## Gallus gallus PCF11 cleavage and polyadenylation factor subunit (PCF11)

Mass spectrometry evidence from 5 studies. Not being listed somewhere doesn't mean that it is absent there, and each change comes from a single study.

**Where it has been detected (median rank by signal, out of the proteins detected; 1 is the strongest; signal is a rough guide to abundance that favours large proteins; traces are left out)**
* bursa of Fabricius (Gallus gallus with Reticuloendotheliosis virus); no. 1100 of 5600 (1 study)
* DT40 cells; no. 2500 of 6100 (1 study)
* chondrogenic micromass culture; no. 3700 of 5900 (1 study)

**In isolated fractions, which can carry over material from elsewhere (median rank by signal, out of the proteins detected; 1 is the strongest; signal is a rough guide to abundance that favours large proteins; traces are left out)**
* DT40 cells, chromatin; no. 1200 of 4200 (1 study)

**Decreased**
* day 6 vs day 1 of chondrogenic culture — chondrogenic micromass cultures from chicken embryonic limb bud chondroprogenitor cells — 1.8× (n=3)

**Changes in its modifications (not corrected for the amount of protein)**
* S503+S505 phosphorylation (F1NVV0): diapause (cold storage at 16 °C for about a week) vs fresh — chicken embryos (blastoderm) — 1.4× lower (n=3)
* S503+S505 phosphorylation (F1NVV0): 4 h incubation at 37.8 °C vs diapause — chicken embryos (blastoderm) — 2.3× higher (n=3)
* S793 phosphorylation (F1NVV0): 4 h incubation at 37.8 °C vs diapause — chicken embryos (blastoderm) — 1.3× higher (n=3)